## Caenorhabditis elegans ttr-53 TransThyretin-Related family domain

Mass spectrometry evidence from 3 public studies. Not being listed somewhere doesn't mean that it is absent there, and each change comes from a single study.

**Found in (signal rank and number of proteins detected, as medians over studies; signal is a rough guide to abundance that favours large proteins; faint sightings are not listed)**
* whole organism [#2000 of 3200 (1 study)]

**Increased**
* UV-B (60 mJ/cm2, 6 h) vs mock treatment [whole L1 larvae of Caenorhabditis elegans (wild type N2)]: 1.5-fold (n=5)
* UV-B (60 mJ/cm2, 6 h) vs mock treatment [whole L1 larvae of Caenorhabditis elegans lin-52(n771) mutants]: 1.6-fold (n=5)
* ncl-1 RNAi vs control RNAi at adult day 12 [whole adult Caenorhabditis elegans worms fed E. coli HT115]: 3.7-fold (n=5)
* adult day 12 vs adult day 2, both control RNAi [whole adult Caenorhabditis elegans worms fed E. coli HT115]: 2.1-fold (n=5)
* 200 µg/mL silica nanoparticles vs water mock control [whole 4-day-old adult Caenorhabditis elegans EG1285 unc-47p::GFP GABAergic reporter worms]: 1.6-fold (n=6)